# Ddit4 – DNA damage-inducible transcript 4 protein in Mus musculus [Q9D3F7]

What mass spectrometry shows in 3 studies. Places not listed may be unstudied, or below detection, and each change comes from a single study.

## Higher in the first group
* 6-AN/Cys@ZIF-8 (24 h) vs untreated, in mouse Hepa1-6 hepatoma cells: 5.4-fold (n=4)
* cerulein-induced acute pancreatitis vs sham, in pancreas of mice: quantified only in AP (n=6)

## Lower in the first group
* cycloheximide vs none, during 4.5 h anti-CD3 restimulation, wild type, in in vitro activated cytotoxic T lymphocytes from mouse, maintained in IL-2: quantified only in WT TCR 4.5 h (n=4)
* cycloheximide vs none, during 4.5 h anti-CD3 restimulation, Usp30 knockout, in in vitro activated cytotoxic T lymphocytes from mouse, maintained in IL-2: quantified only in KO TCR 4.5 h (n=4)